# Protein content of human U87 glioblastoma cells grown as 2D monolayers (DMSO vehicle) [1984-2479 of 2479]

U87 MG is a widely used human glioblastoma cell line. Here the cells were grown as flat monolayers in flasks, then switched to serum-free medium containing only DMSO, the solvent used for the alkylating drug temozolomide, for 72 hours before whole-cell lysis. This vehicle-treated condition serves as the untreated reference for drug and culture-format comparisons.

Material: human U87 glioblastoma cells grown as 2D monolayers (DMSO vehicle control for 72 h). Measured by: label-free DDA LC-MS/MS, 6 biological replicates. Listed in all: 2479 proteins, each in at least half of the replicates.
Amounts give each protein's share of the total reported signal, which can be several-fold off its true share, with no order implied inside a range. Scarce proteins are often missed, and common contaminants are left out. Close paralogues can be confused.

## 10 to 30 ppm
• AAAS [Q9NRG9]
• AASS [Q9UDR5]
• ACAT1 [P24752]
• ADK [P55263]
• AGPAT5 [Q9NUQ2]
• AIFM1 [O95831]
• ARAF [P10398]
• ARFGAP2 [Q8N6H7]
• ARFGEF2 [Q9Y6D5]
• ATXN10 [Q9UBB4]
• B4GAT1 [O43505]
• BCAT2 [O15382]
• BCCIP [Q9P287]
• CBR1 [P16152]
• CCDC93 [Q567U6]
• CD47 [Q08722]
• CDK8 [P49336]
• CDV3 [Q9UKY7]
• CENPA [P49450]
• COASY [Q13057]
• CTCF [P49711]
• DAP [P51397]
• DCTN2 [Q13561]
• DDT [P30046]
• DHX38 [Q92620]
• DLST [P36957]
• DNAJC25 [Q9H1X3]
• DSTN [P60981]
• ECI1 [P42126]
• EIF2B2 [P49770]
• ELAVL1 [Q15717]
• EPM2AIP1 [Q7L775]
• EPN2 [O95208]
• FKBP10 [Q96AY3]
• FRG1 [Q14331]
• GEMIN5 [Q8TEQ6]
• GRB2 [P62993]
• GSDMA [Q96QA5]
• GTF2H2 [Q13888]
• HAS1 [Q92839]
• HMOX1 [P09601]
• HNRNPH2 [P55795]
• KPNA2 [P52292]
• KRT19 [P08727]
• LARP7 [Q4G0J3]
• LNPEP [Q9UIQ6]
• LYPLA1 [O75608]
• MAP2K3 [P46734]
• MARK2 [Q7KZI7]
• ME2 [P23368]
• METTL5 [Q9NRN9]
• MICAL1 [Q8TDZ2]
• MICAL2 [O94851]
• MISP [Q8IVT2]
• MRPL15 [Q9P015]
• MRPL16 [Q9NX20]
• MRPL4 [Q9BYD3]
• NAGK [Q9UJ70]
• NCKIPSD [Q9NZQ3]
• NOL9 [Q5SY16]
• NPTN [Q9Y639]
• NUDCD1 [Q96RS6]
• PAK1IP1 [Q9NWT1]
• PARL [Q9H300]
• PFKFB2 [O60825]
• PFKFB4 [Q16877]
• PGRMC2 [O15173]
• PLPP3 [O14495]
• PON2 [Q15165]
• PPM1F [P49593]
• PRCP [P42785]
• PRPF4 [O43172]
• PSMC3 [P17980]
• RAB8B [Q92930]
• RCN2 [Q14257]
• RNPS1 [Q15287]
• RPL36AL [Q969Q0]
• RUVBL1 [Q9Y265]
• S100A13 [Q99584]
• S100P [P25815]
• SDF2 [Q99470]
• SLC1A5 [Q15758]
• SLC25A10 [Q9UBX3]
• SLC30A5 [Q8TAD4]
• SLC7A5 [Q01650]
• STAG1 [Q8WVM7]
• STAMBP [O95630]
• STK24 [Q9Y6E0]
• SYMPK [Q92797]
• SYNGR2 [O43760]
• THEM6 [Q8WUY1]
• TLK2 [Q86UE8]
• TMCO3 [Q6UWJ1]
• TOMM5 [Q8N4H5]
• TOR1AIP2 [Q8NFQ8]
• TRAPPC3 [O43617]
• TTI1 [O43156]
• TUBGCP3 [Q96CW5]
• UBE2L6 [O14933]
• UBE4A [Q14139]
• UCHL3 [P15374]
• UFC1 [Q9Y3C8]
• UTP3 [Q9NQZ2]
• VAMP5 [O95183]
• VAMP7 [P51809]
• WDR36 [Q8NI36]
• WLS [Q5T9L3]
• ZC3H18 [Q86VM9]

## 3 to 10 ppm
• AACS [Q86V21]
• AARSD1 [Q9BTE6]
• ABCB6 [Q9NP58]
• ABI2 [Q9NYB9]
• ACAT2 [Q9BWD1]
• ACOT13 [Q9NPJ3]
• ACY1 [Q03154]
• AIFM2 [Q9BRQ8]
• ALDH1A2 [O94788]
• ALDH1B1 [P30837]
• ALDH1L2 [Q3SY69]
• ALG1 [Q9BT22]
• ANKFY1 [Q9P2R3]
• AP1S1 [P61966]
• APBB1IP [Q7Z5R6]
• APPL1 [Q9UKG1]
• APTX [Q7Z2E3]
• ARMC6 [Q6NXE6]
• ATP2C1 [P98194]
• ATP5PD [O75947]
• ATP5PF [P18859]
• ATP6V0C [P27449]
• ATP6V1G1 [O75348]
• ATXN2L [Q8WWM7]
• AVL9 [Q8NBF6]
• B4GALT1 [P15291]
• BDH2 [Q9BUT1]
• BMP1 [P13497]
• BUB3 [O43684]
• BZW2 [Q9Y6E2]
• C1QBP [Q07021]
• C1QTNF1 [Q9BXJ1]
• CALU [O43852]
• CASK [O14936]
• CASP3 [P42574]
• CCDC86 [Q9H6F5]
• CCT6B [Q92526]
• CCZ1B [P86790]
• CD109 [Q6YHK3]
• CDC123 [O75794]
• CDC42 [P60953]
• CELF1 [Q92879]
• CHCHD3 [Q9NX63]
• CHD2 [O14647]
• CHMP1B [Q7LBR1]
• CHMP3 [Q9Y3E7]
• CHMP5 [Q9NZZ3]
• CISD1 [Q9NZ45]
• CLCN7 [P51798]
• CLPB [Q9H078]
• CLPP [Q16740]
• CLTB [P09497]
• CLU [P10909]
• CMSS1 [Q9BQ75]
• CNOT1 [A5YKK6]
• COG5 [Q9UP83]
• COPS5 [Q92905]
• CPT2 [P23786]
• CSNK1D [P48730]
• CUL3 [Q13618]
• CUL4A [Q13619]
• CYCS [P99999]
• CZIB [Q9NWV4]
• DBI [P07108]
• DBT [P11182]
• DCAF1 [Q9Y4B6]
• DCAKD [Q8WVC6]
• DCTN1 [Q14203]
• DCUN1D1 [Q96GG9]
• DDR2 [Q16832]
• DDX23 [Q9BUQ8]
• DDX27 [Q96GQ7]
• DDX39B [Q13838]
• DDX41 [Q9UJV9]
• DENND10 [Q8TCE6]
• DENND4C [Q5VZ89]
• DERL1 [Q9BUN8]
• DGKA [P23743]
• DHX29 [Q7Z478]
• DIAPH2 [O60879]
• DIDO1 [Q9BTC0]
• DIP2B [Q9P265]
• DNAAF5 [Q86Y56]
• DNAJA2 [O60884]
• DNAJC10 [Q8IXB1]
• DNAJC2 [Q99543]
• DNAJC9 [Q8WXX5]
• DNTTIP2 [Q5QJE6]
• DPYSL3 [Q14195]
• DYNC1LI1 [Q9Y6G9]
• DYNLRB1 [Q9NP97]
• EEF1E1 [O43324]
• EHD4 [Q9H223]
• EIF3G [O75821]
• EIF4H [Q15056]
• ELMO2 [Q96JJ3]
• EML1 [O00423]
• EML2 [O95834]
• ENDOD1 [O94919]
• EPB41 [P11171]
• EPB41L2 [O43491]
• EXOC2 [Q96KP1]
• EXOSC3 [Q9NQT5]
• FAU [P62861]
• FKBP9 [O95302]
• FRYL [O94915]
• FUBP3 [Q96I24]
• FXR2 [P51116]
• GALK2 [Q01415]
• GBP1 [P32455]
• GET4 [Q7L5D6]
• GLOD4 [Q9HC38]
• GNAI3 [P08754]
• GNAQ [P50148]
• GPX1 [P07203]
• GSR [P00390]
• GSTM1 [P09488]
• GTF3C4 [Q9UKN8]
• H1-1 [Q02539]
• HMGCS1 [Q01581]
• HMGN2 [P05204]
• HMOX2 [P30519]
• HNMT [P50135]
• HPDL [Q96IR7]
• HPRT1 [P00492]
• HSDL2 [Q6YN16]
• HTATIP2 [Q9BUP3]
• IKBKB [O14920]
• ITPR2 [Q14571]
• KDSR [Q06136]
• KNTC1 [P50748]
• KRR1 [Q13601]
• KRT18 [P05783]
• L1CAM [P32004]
• LDLR [P01130]
• LIMCH1 [Q9UPQ0]
• LLGL1 [Q15334]
• LMAN2L [Q9H0V9]
• LMF1 [Q96S06]
• LSM4 [Q9Y4Z0]
• MAGED1 [Q9Y5V3]
• MAIP1 [Q8WWC4]
• MAP7 [Q14244]
• MAPKAPK2 [P49137]
• MAPRE2 [Q15555]
• MAT2B [Q9NZL9]
• MCAM [P43121]
• MCMBP [Q9BTE3]
• MID1 [O15344]
• MIF [P14174]
• MKI67 [P46013]
• MOB2 [Q70IA6]
• MON2 [Q7Z3U7]
• MRPL1 [Q9BYD6]
• MRPL38 [Q96DV4]
• MRPL39 [Q9NYK5]
• MRPS23 [Q9Y3D9]
• MTA2 [O94776]
• MTAP [Q13126]
• MVK [Q03426]
• NAT14 [Q8WUY8]
• NCBP2 [P52298]
• NCOA5 [Q9HCD5]
• NDUFB9 [Q9Y6M9]
• NELFB [Q8WX92]
• NEMF [O60524]
• NIPSNAP3A [Q9UFN0]
• NMD3 [Q96D46]
• NMT2 [O60551]
• NOMO1 [Q15155]
• NR3C1 [P04150]
• NT5C3A [Q9H0P0]
• OAS3 [Q9Y6K5]
• ODR4 [Q5SWX8]
• OSBPL3 [Q9H4L5]
• OTULIN [Q96BN8]
• PARN [O95453]
• PARP14 [Q460N5]
• PC [P11498]
• PCBD1 [P61457]
• PDE12 [Q6L8Q7]
• PEDS1 [A5PLL7]
• PIGS [Q96S52]
• PIP4K2B [P78356]
• PMM2 [O15305]
• PMPCA [Q10713]
• PNP [P00491]
• POFUT2 [Q9Y2G5]
• POGLUT2 [Q6UW63]
• POLR1A [O95602]
• POP4 [O95707]
• PPAT [Q06203]
• PPIP5K1 [Q6PFW1]
• PRKACG [P22612]
• PRPF3 [O43395]
• PSMA1 [P25786]
• PSMA2 [P25787]
• PTGES3 [Q15185]
• PTGS2 [P35354]
• PTPN14 [Q15678]
• PTRHD1 [Q6GMV3]
• PURB [Q96QR8]
• PYCR1 [P32322]
• RABAC1 [Q9UI14]
• RAD23A [P54725]
• RALA [P11233]
• RALGAPB [Q86X10]
• RANGAP1 [P46060]
• RAP1GDS1 [P52306]
• RBM15 [Q96T37]
• RBM26 [Q5T8P6]
• RFC4 [P35249]
• RFC5 [P40937]
• RP2 [O75695]
• S100A16 [Q96FQ6]
• SAP18 [O00422]
• SARNP [P82979]
• SCP2 [P22307]
• SDAD1 [Q9NVU7]
• SDF2L1 [Q9HCN8]
• SDHB [P21912]
• SEPTIN10 [Q9P0V9]
• SERBP1 [Q8NC51]
• SKIC2 [Q15477]
• SLC12A4 [Q9UP95]
• SLC1A3 [P43003]
• SLC20A1 [Q8WUM9]
• SLC27A2 [O14975]
• SLC4A2 [P04920]
• SLC5A3 [P53794]
• SLC6A6 [P31641]
• SLC7A11 [Q9UPY5]
• SLC7A2 [P52569]
• SLK [Q9H2G2]
• SNRNP27 [Q8WVK2]
• SNRPD3 [P62318]
• SNRPE [P62304]
• SNU13 [P55769]
• SNUPN [O95149]
• SOAT1 [P35610]
• SOD1 [P00441]
• SORD [Q00796]
• SPG21 [Q9NZD8]
• SRGAP2 [O75044]
• SRSF9 [Q13242]
• STK3 [Q13188]
• STOML2 [Q9UJZ1]
• SUPT6H [Q7KZ85]
• TBC1D5 [Q92609]
• TBL3 [Q12788]
• TELO2 [Q9Y4R8]
• THBS1 [P07996]
• TIMM9 [Q9Y5J7]
• TLCD3A [Q8TBR7]
• TLN2 [Q9Y4G6]
• TMEM167A [Q8TBQ9]
• TMEM38B [Q9NVV0]
• TMEM41A [Q96HV5]
• TMT1A [Q9H8H3]
• TOR1AIP1 [Q5JTV8]
• TRIM29 [Q14134]
• TRIO [O75962]
• TRIP10 [Q15642]
• TSFM [P43897]
• TTC4 [O95801]
• TXNL1 [O43396]
• UBA5 [Q9GZZ9]
• UBE2E2 [Q96LR5]
• UBE2H [P62256]
• UBE2L3 [P68036]
• UBE2O [Q9C0C9]
• UFM1 [P61960]
• USP15 [Q9Y4E8]
• UTP15 [Q8TED0]
• VCAN [P13611]
• VPS16 [Q9H269]
• VPS35L [Q7Z3J2]
• VPS39 [Q96JC1]
• VPS4B [O75351]
• WBP11 [Q9Y2W2]
• WDR18 [Q9BV38]
• WDR5 [P61964]
• WFS1 [O76024]
• ZFP91 [Q96JP5]

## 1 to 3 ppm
• ABCF3 [Q9NUQ8]
• ADAM9 [Q13443]
• AHR [P35869]
• BLVRB [P30043]
• BUD31 [P41223]
• CAMK1 [Q14012]
• CDK5RAP3 [Q96JB5]
• CEBPZ [Q03701]
• CIAPIN1 [Q6FI81]
• CIR1 [Q86X95]
• COL1A1 [P02452]
• COPG2 [Q9UBF2]
• COQ9 [O75208]
• COX5A [P20674]
• COX6B1 [P14854]
• DCPS [Q96C86]
• DDX54 [Q8TDD1]
• DEGS1 [O15121]
• DYNC1I2 [Q13409]
• DYNLL2 [Q96FJ2]
• EEF1A2 [Q05639]
• ENO3 [P13929]
• ERAP2 [Q6P179]
• EXOSC4 [Q9NPD3]
• FAM120B [Q96EK7]
• FAM136A [Q96C01]
• FBXO22 [Q8NEZ5]
• FTL [P02792]
• GGCT [O75223]
• GTF3C3 [Q9Y5Q9]
• HLA-H [P01893]
• HMGN1 [P05114]
• HNRNPH3 [P31942]
• HSP90AB3P [Q58FF7]
• IL18 [Q14116]
• MAK16 [Q9BXY0]
• MATN2 [O00339]
• MBNL1 [Q9NR56]
• MDN1 [Q9NU22]
• MICU1 [Q9BPX6]
• MTOR [P42345]
• MYH11 [P35749]
• NDRG1 [Q92597]
• NDUFA10 [O95299]
• NDUFB10 [O96000]
• NHP2 [Q9NX24]
• NOP53 [Q9NZM5]
• NQO2 [P16083]
• NSDHL [Q15738]
• NUDCD2 [Q8WVJ2]
• OSBP [P22059]
• P3H4 [Q92791]
• PAXX [Q9BUH6]
• PDAP1 [Q13442]
• PFDN1 [O60925]
• PFDN2 [Q9UHV9]
• PGLS [O95336]
• PPP2R5D [Q14738]
• PPP4R3A [Q6IN85]
• PSD3 [Q9NYI0]
• PSIP1 [O75475]
• PSMB8 [P28062]
• PTPN9 [P43378]
• PUS1 [Q9Y606]
• RAD23B [P54727]
• RIPOR1 [Q6ZS17]
• SFN [P31947]
• SLC16A7 [O60669]
• SLC43A3 [Q8NBI5]
• SLC44A1 [Q8WWI5]
• SMARCC2 [Q8TAQ2]
• SNX4 [O95219]
• SPECC1 [Q5M775]
• SRPX [P78539]
• STARD9 [Q9P2P6]
• SUMO1 [P63165]
• TKFC [Q3LXA3]
• TMBIM6 [P55061]
• TMSB10 [P63313]
• TP53I3 [Q53FA7]
• TPP1 [O14773]
• TRMT112 [Q9UI30]
• TST [Q16762]
• TWF2 [Q6IBS0]
• VAV2 [P52735]
• VPS33B [Q9H267]
• VPS52 [Q8N1B4]
• VPS8 [Q8N3P4]
• ZC3H7B [Q9UGR2]

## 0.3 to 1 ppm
• ACOT7 [O00154]
• BIRC6 [Q9NR09]
• CD46 [P15529]
• CSRP1 [P21291]
• MAPRE1 [Q15691]
• MRI1 [Q9BV20]
• NDUFV1 [P49821]
• NUP50 [Q9UKX7]
• PODXL [O00592]
• PSMB7 [Q99436]
• SRP14 [P37108]
• STBD1 [O95210]
• UHRF1 [Q96T88]

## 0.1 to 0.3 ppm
• CENPV [Q7Z7K6]
• RTN1 [Q16799]